## Cavia porcellus DNPH1 – 2'-deoxynucleoside 5'-phosphate N-hydrolase 1

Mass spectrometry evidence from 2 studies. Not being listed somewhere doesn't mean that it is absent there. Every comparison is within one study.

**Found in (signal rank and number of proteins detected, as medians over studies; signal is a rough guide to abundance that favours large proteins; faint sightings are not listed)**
  sclera | #2400 of 6100 (1 study)
  retina | #3600 of 6600 (1 study)
  choroid | #3800 of 6700 (1 study)

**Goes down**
  aortic constriction plus isoproterenol heart failure vs sham control [left ventricle free wall of guinea pig hearts]: 1.3× (n=4)